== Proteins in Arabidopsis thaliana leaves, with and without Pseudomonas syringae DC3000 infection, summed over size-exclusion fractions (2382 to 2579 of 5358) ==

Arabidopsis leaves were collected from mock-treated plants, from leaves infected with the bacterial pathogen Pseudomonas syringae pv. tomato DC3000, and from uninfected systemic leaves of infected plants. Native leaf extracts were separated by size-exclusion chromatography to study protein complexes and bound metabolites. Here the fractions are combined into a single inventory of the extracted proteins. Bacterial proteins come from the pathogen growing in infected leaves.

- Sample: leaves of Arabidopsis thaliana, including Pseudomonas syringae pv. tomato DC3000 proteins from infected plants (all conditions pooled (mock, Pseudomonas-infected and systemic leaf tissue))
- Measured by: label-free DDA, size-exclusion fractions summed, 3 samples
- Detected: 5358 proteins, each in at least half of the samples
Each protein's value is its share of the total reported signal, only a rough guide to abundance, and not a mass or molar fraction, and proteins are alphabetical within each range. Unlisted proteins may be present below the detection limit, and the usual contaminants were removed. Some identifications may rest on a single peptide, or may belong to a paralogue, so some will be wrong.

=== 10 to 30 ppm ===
gene	protein name	organism
ACBP4	Acyl-CoA-binding domain-containing protein 4	Arabidopsis thaliana
ACBP6	Acyl-CoA-binding domain-containing protein 6	Arabidopsis thaliana
ACX1.2	Putative peroxisomal acyl-coenzyme A oxidase 1.2	Arabidopsis thaliana
AGO4	Protein argonaute 4	Arabidopsis thaliana
AHA1	ATPase 1, plasma membrane-type	Arabidopsis thaliana
APL2	Glucose-1-phosphate adenylyltransferase large subunit 2, chloroplastic	Arabidopsis thaliana
APY5	Probable apyrase 5	Arabidopsis thaliana
ARD4	Acireductone dioxygenase 4	Arabidopsis thaliana
At1g06760	Histone H1.1	Arabidopsis thaliana
At1g10590	At1g10590/F20B24_1	Arabidopsis thaliana
At1g15060	Alpha/beta hydrolase family protein	Arabidopsis thaliana
At1g15730	At1g15730/F7H2_7	Arabidopsis thaliana
At1g15860	Defective in cullin neddylation protein	Arabidopsis thaliana
At1g16210	Coiled-coil protein	Arabidopsis thaliana
At1g20540	Transducin/WD40 repeat-like superfamily protein	Arabidopsis thaliana
At1g29840	Alpha/beta-Hydrolases superfamily protein	Arabidopsis thaliana
At1g43860	At1g43860	Arabidopsis thaliana
At1g54780	UPF0603 protein At1g54780, chloroplastic	Arabidopsis thaliana
At1g55450	At1g55450/T5A14_14	Arabidopsis thaliana
At1g77540	Acetyltransferase At1g77540	Arabidopsis thaliana
At1g77550	At1g77550	Arabidopsis thaliana
At1g79720	At1g79720	Arabidopsis thaliana
At2g23370	Cyclin delta-3	Arabidopsis thaliana
At2g34040	Apoptosis inhibitory protein 5 (API5)	Arabidopsis thaliana
At2g34930	Disease resistance family protein / LRR family protein	Arabidopsis thaliana
At2g37470	Histone H2B.4	Arabidopsis thaliana
At3g02730	Thioredoxin F1, chloroplastic	Arabidopsis thaliana
At3g02880	Probable inactive receptor kinase At3g02880	Arabidopsis thaliana
At3g08840	D-alanine-D-alanine ligase family	Arabidopsis thaliana
At3g13800	Metallo-hydrolase/oxidoreductase superfamily protein	Arabidopsis thaliana
At3g15610	Serine-threonine kinase receptor-associated protein	Arabidopsis thaliana
At3g17900	AT3g17900/MEB5_12	Arabidopsis thaliana
At3g19990	At3g19990	Arabidopsis thaliana
At3g22520	Spindle assembly abnormal protein	Arabidopsis thaliana
At3g25700	At3g25700	Arabidopsis thaliana
At3g25855	At3g25855	Arabidopsis thaliana
At3g52570	AT3g52570/F22O6_50	Arabidopsis thaliana
At4g20160	Glu-rich protein	Arabidopsis thaliana
At4g24350	Phosphorylase superfamily protein	Arabidopsis thaliana
At4g26870	Aspartate--tRNA ligase 1, cytoplasmic	Arabidopsis thaliana
At4g28300	Formin-like protein (DUF1421)	Arabidopsis thaliana
At4g32930	Uncharacterized protein At4g32930	Arabidopsis thaliana
At5g16040	At5g16040	Arabidopsis thaliana
At5g27970	ARM repeat superfamily protein	Arabidopsis thaliana
At5g45510	Probable disease resistance protein At5g45510	Arabidopsis thaliana
At5g48370	At5g48370	Arabidopsis thaliana
At5g52190	At5g52190	Arabidopsis thaliana
At5g62930	GDSL esterase/lipase At5g62930	Arabidopsis thaliana
ATGLSA1	DnaJ and Myb-like DNA-binding domain-containing protein	Arabidopsis thaliana
BDX	Protein BIIDXI	Arabidopsis thaliana
BETAA-AD	Beta-adaptin-like protein A	Arabidopsis thaliana
BGLC3	Glycosyl hydrolase family protein	Arabidopsis thaliana
BHP	Serine/threonine-protein kinase 12	Arabidopsis thaliana
BPL1	Putative RRM-containing protein	Arabidopsis thaliana
BXL5	Probable beta-D-xylosidase 5	Arabidopsis thaliana
CBSCBS2	SNF1-related protein kinase regulatory subunit gamma-1-like	Arabidopsis thaliana
CCR4C	DNAse I-like superfamily protein	Arabidopsis thaliana
CHI-B	Basic endochitinase B	Arabidopsis thaliana
CHLM	Magnesium protoporphyrin IX methyltransferase, chloroplastic	Arabidopsis thaliana
CIA1	Protein CIA1	Arabidopsis thaliana
CLMP1	Protein CLMP1	Arabidopsis thaliana
clpP	ATP-dependent Clp protease proteolytic subunit	Pseudomonas syringae
CML13	Probable calcium-binding protein CML13	Arabidopsis thaliana
CP31A	31 kDa ribonucleoprotein, chloroplastic	Arabidopsis thaliana
CPN10	10 kDa chaperonin, mitochondrial	Arabidopsis thaliana
CPN60B3	Chaperonin 60 subunit beta 3, chloroplastic	Arabidopsis thaliana
CPSF160	Cleavage and polyadenylation specificity factor subunit 1	Arabidopsis thaliana
CPSF73-I	Cleavage and polyadenylation specificity factor subunit 3-I	Arabidopsis thaliana
CRRSP55	Cysteine-rich repeat secretory protein 55	Arabidopsis thaliana
CRY2	Cryptochrome-2	Arabidopsis thaliana
CSN8	COP9 signalosome complex subunit 8	Arabidopsis thaliana
CTPA1	Carboxyl-terminal-processing peptidase 1, chloroplastic	Arabidopsis thaliana
CTPS3	CTP synthase	Arabidopsis thaliana
CuAOgamma2	Amine oxidase [copper-containing] gamma 2	Arabidopsis thaliana
CYP18-2	Peptidyl-prolyl cis-trans isomerase CYP18-2	Arabidopsis thaliana
CYS3	Cysteine proteinase inhibitor 3	Arabidopsis thaliana
D2HGDH	D-2-hydroxyglutarate dehydrogenase, mitochondrial	Arabidopsis thaliana
dapD	2,3,4,5-tetrahydropyridine-2,6-dicarboxylate N-succinyltransferase	Pseudomonas syringae
DJA5	AT4g39960/T5J17_130	Arabidopsis thaliana
DRG3	Developmentally-regulated G-protein 3	Arabidopsis thaliana
ECI3	Enoyl-CoA delta isomerase 3	Arabidopsis thaliana
EHD1	EH domain-containing protein 1	Arabidopsis thaliana
ELF5A-3	Eukaryotic translation initiation factor 5A-3	Arabidopsis thaliana
EMB1187	Probable ethanolamine kinase	Arabidopsis thaliana
EXPA1	Expansin-A1	Arabidopsis thaliana
EXPA11	Expansin	Arabidopsis thaliana
FKBP15-2	Peptidyl-prolyl cis-trans isomerase FKBP15-2	Arabidopsis thaliana
FSD2	Superoxide dismutase	Arabidopsis thaliana
FTCD-L	Formiminotransferase cyclodeaminase-like protein	Arabidopsis thaliana
FTSH2	ATP-dependent zinc metalloprotease FTSH 2, chloroplastic	Arabidopsis thaliana
FTSH5	ATP-dependent zinc metalloprotease FTSH 5, chloroplastic	Arabidopsis thaliana
FYPP1	Phytochrome-associated serine/threonine-protein phosphatase 1	Arabidopsis thaliana
GAMMA-ADR	AP-1 complex subunit gamma-1	Arabidopsis thaliana
gap-2	Glyceraldehyde-3-phosphate dehydrogenase	Pseudomonas syringae
GASA1	GAST1 protein homolog 1	Arabidopsis thaliana
GCP2	Glycoprotease 2	Arabidopsis thaliana
glyA2	Serine hydroxymethyltransferase 2	Pseudomonas syringae
GNA1	Glucosamine 6-phosphate N-acetyltransferase	Arabidopsis thaliana
gnd	6-phosphogluconate dehydrogenase	Pseudomonas syringae
GNL1	ARF guanine-nucleotide exchange factor GNL1	Arabidopsis thaliana
guaB	Inosine-5'-monophosphate dehydrogenase	Pseudomonas syringae
GYRBC	DNA gyrase subunit B, chloroplastic	Arabidopsis thaliana
HEMA1	Glutamyl-tRNA reductase 1, chloroplastic	Arabidopsis thaliana
HIPL2	HIPL2 protein	Arabidopsis thaliana
HISN5A	Imidazoleglycerol-phosphate dehydratase 1, chloroplastic	Arabidopsis thaliana
HIT4	Protein HEAT INTOLERANT 4	Arabidopsis thaliana
HLP1	RNA-binding (RRM/RBD/RNP motifs) family protein	Arabidopsis thaliana
HMT-2	Homocysteine S-methyltransferase 2	Arabidopsis thaliana
HON5	At1g48620	Arabidopsis thaliana
HY2	Phytochromobilin:ferredoxin oxidoreductase, chloroplastic	Arabidopsis thaliana
KPHMT1	3-methyl-2-oxobutanoate hydroxymethyltransferase 1, mitochondrial	Arabidopsis thaliana
LAP3	Leucine aminopeptidase 3, chloroplastic	Arabidopsis thaliana
leuA	2-isopropylmalate synthase	Pseudomonas syringae
LSM2	Sm-like protein LSM2	Arabidopsis thaliana
MAGO	Protein mago nashi homolog	Arabidopsis thaliana
MAP65-2	65-kDa microtubule-associated protein 2	Arabidopsis thaliana
MORF8	Multiple organellar RNA editing factor 8, chloroplastic/mitochondrial	Arabidopsis thaliana
MRH10.6	Gb|AAD20086.1	Arabidopsis thaliana
MXM12.10	HXXXD-type acyl-transferase family protein	Arabidopsis thaliana
NAPRT1	Nicotinate phosphoribosyltransferase 1	Arabidopsis thaliana
NASP	Tetratricopeptide repeat (TPR)-like superfamily protein	Arabidopsis thaliana
NDP1	At5g02130	Arabidopsis thaliana
NIG	At4g13350	Arabidopsis thaliana
NUDT6	Nudix hydrolase 6	Arabidopsis thaliana
NUP133	Nuclear pore complex protein NUP133	Arabidopsis thaliana
NUP50A	Nuclear pore complex protein NUP50A	Arabidopsis thaliana
PAE12	Pectin acetylesterase 12	Arabidopsis thaliana
PAP17	Purple acid phosphatase 17	Arabidopsis thaliana
PBC2	Proteasome subunit beta type-3-B	Arabidopsis thaliana
pckA	Phosphoenolpyruvate carboxykinase (ATP)	Pseudomonas syringae
PDE194	Methionyl-tRNA formyltransferase, mitochondrial	Arabidopsis thaliana
PDS	15-cis-phytoene desaturase, chloroplastic/chromoplastic	Arabidopsis thaliana
pepN	Aminopeptidase N	Pseudomonas syringae
PFP-ALPHA2	Pyrophosphate--fructose 6-phosphate 1-phosphotransferase subunit alpha 2	Arabidopsis thaliana
PGDH2	D-3-phosphoglycerate dehydrogenase 2, chloroplastic	Arabidopsis thaliana
PGLP2	Phosphoglycolate phosphatase 2	Arabidopsis thaliana
PIRL9	Plant intracellular Ras-group-related LRR protein 9	Arabidopsis thaliana
PLAT2	PLAT domain-containing protein 2	Arabidopsis thaliana
PME25	Probable pectinesterase/pectinesterase inhibitor 25	Arabidopsis thaliana
PMI1	Protein PLASTID MOVEMENT IMPAIRED 1	Arabidopsis thaliana
PNSL5	Photosynthetic NDH subunit of lumenal location 5, chloroplastic	Arabidopsis thaliana
PP2A1	Serine/threonine-protein phosphatase PP2A-1 catalytic subunit	Arabidopsis thaliana
PPA5	Soluble inorganic pyrophosphatase 5	Arabidopsis thaliana
PRF3	Profilin-3	Arabidopsis thaliana
prpC	Citrate synthase	Pseudomonas syringae
PRS3	Ribose-phosphate pyrophosphokinase 3, chloroplastic	Arabidopsis thaliana
PSPTO_0563	Polyamine ABC transporter, periplasmic polyamine-binding protein	Pseudomonas syringae
PSPTO_0889	Sugar ABC transporter, periplasmic sugar-binding protein	Pseudomonas syringae
PSPTO_1732	DUF2059 domain-containing protein	Pseudomonas syringae
PSPTO_1805	LTXXQ domain-containing protein	Pseudomonas syringae
PSPTO_1826	Arginine/ornithine ABC transporter, periplasmic arginine/ornithine-binding protein	Pseudomonas syringae
PSPTO_2697	Oxidoreductase, zinc-binding protein	Pseudomonas syringae
PSPTO_2738	Carboxyl transferase domain protein	Pseudomonas syringae
PSPTO_4611	Conserved domain protein	Pseudomonas syringae
PSPTO_4723	DUF1330 domain-containing protein	Pseudomonas syringae
PUR3	Phosphoribosylglycinamide formyltransferase, chloroplastic	Arabidopsis thaliana
RBG3	Glycine-rich RNA-binding protein 3, mitochondrial	Arabidopsis thaliana
RFS5	Probable galactinol--sucrose galactosyltransferase 5	Arabidopsis thaliana
RH20	DEAD-box ATP-dependent RNA helicase 20	Arabidopsis thaliana
RH6	DEAD-box ATP-dependent RNA helicase 6	Arabidopsis thaliana
RH8	DEAD-box ATP-dependent RNA helicase 8	Arabidopsis thaliana
RIBA2	Monofunctional riboflavin biosynthesis protein RIBA 2, chloroplastic	Arabidopsis thaliana
RLM3	ADP-ribosyl cyclase/cyclic ADP-ribose hydrolase	Arabidopsis thaliana
RP1	Pyruvate, phosphate dikinase regulatory protein 1, chloroplastic	Arabidopsis thaliana
RPL36B	Large ribosomal subunit protein eL36y	Arabidopsis thaliana
rpmF	Large ribosomal subunit protein bL32	Pseudomonas syringae
RPN8B	26S proteasome non-ATPase regulatory subunit 7 homolog B	Arabidopsis thaliana
RPS14A	Small ribosomal subunit protein uS11z	Arabidopsis thaliana
RPS27D	Small ribosomal subunit protein eS27w	Arabidopsis thaliana
RPT2B	26S proteasome regulatory subunit 4 homolog B	Arabidopsis thaliana
RPT5B	26S proteasome regulatory subunit 6A homolog B	Arabidopsis thaliana
RRP42	Ribosomal RNA-processing protein 42	Arabidopsis thaliana
SBT2.6	Subtilisin-like protease SBT2.6	Arabidopsis thaliana
SCPL49	Serine carboxypeptidase-like 49	Arabidopsis thaliana
SEC23A	Protein transport protein SEC23 A	Arabidopsis thaliana
SEC24B	Protein transport protein SEC24 B	Arabidopsis thaliana
SNX1	Sorting nexin 1	Arabidopsis thaliana
sodB	Superoxide dismutase	Pseudomonas syringae
T22K18.16	AT3g10020/T22K18_16	Arabidopsis thaliana
TENA_E	Bifunctional TENA-E protein	Arabidopsis thaliana
terZ	Tellurium resistance protein TerZ	Pseudomonas syringae
TFCB	Tubulin-folding cofactor B	Arabidopsis thaliana
TH2	Bifunctional TH2 protein, mitochondrial	Arabidopsis thaliana
TIC22L	Protein TIC 22-like, chloroplastic	Arabidopsis thaliana
TOL9	TOM1-like protein 9	Arabidopsis thaliana
tolB	Tol-Pal system protein TolB	Pseudomonas syringae
TRM4B	S-adenosyl-L-methionine-dependent methyltransferases superfamily protein	Arabidopsis thaliana
TRR14	At4g10300	Arabidopsis thaliana
UGT73B1	UDP-glycosyltransferase 73B1	Arabidopsis thaliana
UGT75D1	UDP-glycosyltransferase 75D1	Arabidopsis thaliana
UGT78D1	Flavonol-3-O-rhamnosyltransferase	Arabidopsis thaliana
UKL4	Uridine kinase-like protein 4	Arabidopsis thaliana
UXS5	UDP-glucuronic acid decarboxylase 5	Arabidopsis thaliana
VPS2.1	Vacuolar protein sorting-associated protein 2 homolog 1	Arabidopsis thaliana
VPS26A	Vacuolar protein sorting-associated protein 26A	Arabidopsis thaliana
XIK	Myosin family protein with Dil	Arabidopsis thaliana
ZCW7	ZCW7	Arabidopsis thaliana
ZRK11	At3g52530	Arabidopsis thaliana